## GLYMA_07G258600 (TPT domain-containing protein), Glycine max

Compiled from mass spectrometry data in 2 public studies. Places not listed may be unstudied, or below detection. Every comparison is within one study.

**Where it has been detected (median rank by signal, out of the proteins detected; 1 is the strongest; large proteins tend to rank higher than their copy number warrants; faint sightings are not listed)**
root; rank 970 of 5500 (1 study)
leaf; rank 2700 of 7200 (1 study)

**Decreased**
roots including hypocotyl of 4-day-old soybean seedlings, cultivar Enrei | flooding (2 days) vs non-flooded, in wild type | 1.5× (n=3)